== Homo sapiens IGHM Immunoglobulin heavy constant mu (entries 1 to 187 of 374) ==

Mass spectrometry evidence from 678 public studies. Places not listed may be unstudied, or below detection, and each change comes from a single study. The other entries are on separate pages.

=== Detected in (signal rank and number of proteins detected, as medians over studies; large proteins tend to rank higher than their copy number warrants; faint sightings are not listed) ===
stool microbiome (microbial community with Homo sapiens)  no. 9 of 720 (1 study)
femoral artery  no. 29 of 3600 (1 study)
drain fluid  no. 22 of 1500 (1 study)
surgical drain fluid  no. 26 of 1700 (1 study)
intervertebral disc  no. 24 of 1400 (1 study)
intervertebral disc (Homo sapiens with Mycobacterium tuberculosis)  no. 26 of 1400 (1 study)
mural thrombus  no. 31 of 1700 (1 study)
feces (microbial community with Homo sapiens)  no. 32 of 1600 (2 studies, 14 to 50)
nasal secretions  no. 30 of 1400 (1 study)
wound fluid  no. 23 of 750 (1 study)
sonicate fluid  no. 37 of 1900 (2 studies)
uterine fluid  no. 49 of 2400 (1 study)
blood serum  no. 18 of 310 (37 studies, middle half 15 to 23)
cerebrospinal fluid (Homo sapiens with Streptococcus pneumoniae)  no. 13 of 160 (1 study)
tear fluid  no. 48 of 2100 (8 studies, middle half 32 to 72)
blood  no. 33 of 950 (3 studies, 26 to 240)
gingival crevicular fluid  no. 32 of 880 (1 study)
colon submucosa/wall  no. 60 of 3000 (1 study)
gingival crevicular fluid (Homo sapiens with microbial community)  no. 55 of 2500 (1 study)
sputum  no. 36 of 960 (5 studies, 27 to 100)
blood plasma  no. 21 of 310 (79 studies, middle half 16 to 28)
skull bone marrow  no. 79 of 4300 (1 study)
carotid artery  no. 44 of 1200 (2 studies, 4 to 83)
platelet-rich fibrin  no. 17 of 180 (1 study)
seroma fluid  no. 19 of 210 (1 study)
synovial membrane  no. 110 of 7000 (1 study)
carotid atherosclerotic plaque  no. 76 of 3000 (2 studies, 19 to 130)
saliva (microbial community with Homo sapiens)  no. 48 of 1100 (1 study)
exhaled breath condensate  no. 24 of 270 (1 study)
tear fluid and conjunctival cells  no. 50 of 1100 (1 study)
liver metastasis  no. 130 of 7000 (1 study)
ocular surface  no. 65 of 1600 (1 study)
thoracic aorta  no. 140 of 6800 (1 study)
pancreatic tumor  no. 120 of 5100 (4 studies, 76 to 260)
synovial fluid  no. 30 of 310 (3 studies, 24 to 32)
breast milk  no. 38 of 460 (1 study)
olfactory mucosa  no. 100 of 3300 (1 study)
aortic valve  no. 110 of 3800 (1 study)
mammary gland  no. 57 of 950 (1 study)
exhaled breath condensate (Homo sapiens with Mycobacterium tuberculosis)  no. 30 of 240 (1 study)
breast  no. 92 of 2300 (6 studies, 50 to 400)
lymph node perfusate  no. 76 of 1500 (1 study)
pleura  no. 150 of 5500 (1 study)
saliva  no. 47 of 520 (17 studies, middle half 35 to 87)
skull  no. 140 of 4200 (2 studies, 36 to 230)
subcutaneous adipose tissue  no. 130 of 3900 (3 studies, 110 to 150)
thrombus  no. 88 of 1800 (2 studies, 25 to 150)
bronchoalveolar lavage fluid  no. 92 of 1900 (4 studies, 18 to 240)
pancreatic tumor stroma  no. 94 of 1900 (1 study)
feces  no. 55 of 610 (1 study)
ovarian carcinoma  no. 160 of 4400 (1 study)
melanoma  no. 180 of 6100 (2 studies, 170 to 200)
lung tumor  no. 170 of 4700 (5 studies, 140 to 370)
colon mucosa  no. 150 of 3700 (4 studies, 120 to 230)
articular cartilage  no. 150 of 3800 (2 studies, 92 to 220)
dermal interstitial fluid  no. 91 of 1300 (1 study)
lymph  no. 41 of 250 (1 study)
gastric tumor stroma  no. 100 of 1500 (1 study)
upper respiratory tract swabs (Homo sapiens with Severe acute respiratory syndrome coronavirus 2)  no. 92 of 1200 (1 study)
metastatic pancreatic ductal adenocarcinoma tumor  no. 220 of 7000 (1 study)
duodenum  no. 100 of 1300 (2 studies, 83 to 120)
sural nerve  no. 84 of 920 (1 study)
urine  no. 76 of 700 (16 studies, middle half 62 to 91)
oral squamous cell carcinoma tissue  no. 120 of 1700 (1 study)
uterosacral ligament  no. 90 of 870 (1 study)
medulloblastoma tumor  no. 280 of 8300 (1 study)
kidney stone  no. 62 of 400 (1 study)
urinary bladder  no. 170 of 3100 (2 studies, 140 to 210)
meninges  no. 170 of 2800 (2 studies, 76 to 260)
bile  no. 140 of 2000 (2 studies, 84 to 200)
follicular fluid  no. 79 of 590 (2 studies, 75 to 83)
stool  no. 64 of 370 (1 study)
nasal mucosa  no. 160 of 2400 (2 studies, 120 to 210)
lung  no. 180 of 2900 (10 studies, middle half 120 to 230)
trigeminal ganglion  no. 170 of 2300 (1 study)
gastric tumor tissue immune cells  no. 140 of 1600 (1 study)
colon  no. 230 of 4300 (9 studies, middle half 180 to 300)
ovary  no. 170 of 2300 (1 study)
vertebra bone marrow  no. 270 of 5400 (1 study)
skin  no. 190 of 2400 (14 studies, middle half 160 to 290)
occipital artery  no. 250 of 4200 (1 study)
vertebra  no. 290 of 5700 (1 study)
cerebral thrombus  no. 89 of 530 (1 study)
dental plaque (microbial community with Homo sapiens)  no. 200 of 2500 (1 study)
pelvis  no. 290 of 5400 (1 study)
tonsil  no. 240 of 3600 (2 studies, 170 to 320)
ileum  no. 240 of 3500 (1 study)
infrarenal aorta  no. 200 of 2300 (1 study)
cord blood plasma  no. 50 of 150 (1 study)
appendix  no. 180 of 2000 (1 study)
oral squamous cell carcinoma  no. 280 of 4600 (1 study)
dermis  no. 200 of 2300 (3 studies, 120 to 890)
peritoneum  no. 75 of 320 (1 study)
adrenal gland  no. 340 of 6300 (3 studies, 290 to 520)
abdominal aorta  no. 100 of 600 (1 study)
coronary artery  no. 130 of 880 (1 study)
infected red blood cells (Plasmodium falciparum with Homo sapiens)  no. 190 of 1900 (1 study)
mitral valve  no. 190 of 1900 (2 studies, 160 to 220)
kidney perfusate  no. 79 of 310 (1 study)
spleen  no. 250 of 3200 (1 study)
anterior lens capsule  no. 350 of 5500 (1 study)
visceral adipose tissue  no. 230 of 2400 (2 studies, 130 to 330)
gut microbiome (microbial community with Homo sapiens)  no. 130 of 790 (1 study)
thyroid gland  no. 300 of 4000 (3 studies, 280 to 590)
dental calculus (microbial community with Homo sapiens)  no. 46 of 90 (2 studies, 37 to 54)
epithelium overlying fibroblastic foci  no. 240 of 2500 (1 study)
glomerulus  no. 200 of 1600 (6 studies, 160 to 630)
ovarian tumor  no. 420 of 7300 (3 studies, 360 to 460)
temporal artery  no. 320 of 4200 (1 study)
thyroid  no. 220 of 1900 (3 studies, 64 to 310)
jejunal mucosa  no. 410 of 6400 (1 study)
cerebrospinal fluid  no. 130 of 680 (32 studies, middle half 88 to 190)
pelvis bone marrow  no. 380 of 5500 (1 study)
tumor  no. 410 of 6200 (1 study)
arterial media  no. 140 of 670 (1 study)
colon goblet cells  no. 430 of 6800 (1 study)
proximal colon  no. 210 of 1600 (1 study)
pancreatic neuroendocrine neoplasm  no. 460 of 7000 (1 study)
glomeruli  no. 170 of 1000 (4 studies, 110 to 320)
tumor interstitial fluid  no. 260 of 2200 (1 study)
decidua  no. 260 of 1900 (1 study)
vertebral bone marrow  no. 160 of 760 (1 study)
craniopharyngioma  no. 360 of 3600 (1 study)
lens  no. 190 of 980 (1 study)
distal colon  no. 240 of 1600 (1 study)
glioblastoma  no. 280 of 2000 (4 studies, 160 to 700)
high-grade glioma  no. 380 of 3500 (2 studies, 160 to 600)
Burkitt lymphoma tumor  no. 450 of 4900 (1 study)
colorectal tumor  no. 410 of 4000 (5 studies, 320 to 560)
left atrial appendage  no. 310 of 2200 (1 study)
lymph node  no. 300 of 2000 (1 study)
pancreatic tumor epithelium  no. 380 of 3200 (1 study)
mature scar  no. 260 of 1400 (1 study)
fibroblastic foci  no. 300 of 2000 (2 studies, 210 to 400)
vitreous humor  no. 170 of 600 (4 studies, 150 to 230)
head and neck squamous cell carcinoma tumor  no. 650 of 9200 (1 study)
melanoma tumor  no. 370 of 2700 (1 study)
medulloblastoma  no. 630 of 7700 (2 studies, 260 to 1000)
chronic lymphocytic leukemia cells  no. 460 of 3800 (3 studies, 240 to 1200)
pancreatic stroma  no. 340 of 2000 (1 study)
blood plasma (Homo sapiens with Severe acute respiratory syndrome coronavirus 2)  no. 130 of 290 (1 study)
terminal ileum  no. 300 of 1500 (1 study)
gingiva  no. 300 of 1400 (1 study)
aqueous humor  no. 220 of 740 (6 studies, 150 to 380)
metastatic tumor  no. 370 of 2100 (1 study)
paraganglioma  no. 470 of 3500 (1 study)
red blood cells  no. 190 of 520 (4 studies, 44 to 430)
kidney tubulointerstitium  no. 680 of 6800 (1 study)
gastric tumor tissue  no. 320 of 1500 (1 study)
vagina (microbial community with Homo sapiens)  no. 190 of 520 (1 study)
esophagus  no. 490 of 3400 (5 studies, 370 to 830)
kidney  no. 470 of 3000 (8 studies, middle half 370 to 770)
prostate  no. 350 of 1600 (4 studies, 300 to 2000)
breast lobules  no. 260 of 900 (1 study)
lung alveoli  no. 370 of 1700 (1 study)
adrenal medulla  no. 440 of 2400 (1 study)
peripheral nerve  no. 190 of 450 (1 study)
naive T cells  no. 670 of 5400 (1 study)
seminal vesicle  no. 400 of 1800 (1 study)
amnion  no. 430 of 2100 (1 study)
breast tumor  no. 520 of 3100 (8 studies, middle half 220 to 800)
bile duct  no. 500 of 2800 (2 studies, 150 to 850)
platelets  no. 550 of 3100 (3 studies, 150 to 550)
brain  no. 710 of 5100 (3 studies, 210 to 840)
cervix  no. 220 of 460 (1 study)
ascending colon  no. 500 of 2300 (1 study)
amniotic fluid  no. 440 of 1700 (2 studies, 400 to 490)
honeycomb cyst airway  no. 630 of 3500 (1 study)
chorionic villi  no. 360 of 1100 (2 studies, 300 to 420)
CD34+ bone marrow cells  no. 700 of 4100 (1 study)
liver  no. 760 of 4700 (20 studies, middle half 640 to 970)
right atrial appendage  no. 720 of 3900 (1 study)
alveoli  no. 430 of 1400 (1 study)
dental pulp  no. 340 of 870 (1 study)
right atrium  no. 870 of 5200 (1 study)
rectal cancer  no. 770 of 4000 (1 study)
cerebral arteries  no. 270 of 430 (1 study)
soleus muscle  no. 900 of 4700 (2 studies, 830 to 960)
pancreas  no. 780 of 3600 (6 studies, 590 to 3900)
heart left ventricle  no. 990 of 5500 (3 studies, 900 to 2100)
muscle-tendon tissue  no. 740 of 3000 (1 study)
intestine  no. 680 of 2400 (2 studies, 220 to 1100)
leukocytes  no. 410 of 880 (1 study)
intracranial artery  no. 290 of 420 (1 study)
peripheral blood mononuclear cells  no. 1100 of 6100 (4 studies, 740 to 1500)
meningioma  no. 590 of 1600 (2 studies, 110 to 1100)
kidney cortex  no. 840 of 3100 (3 studies, 600 to 1100)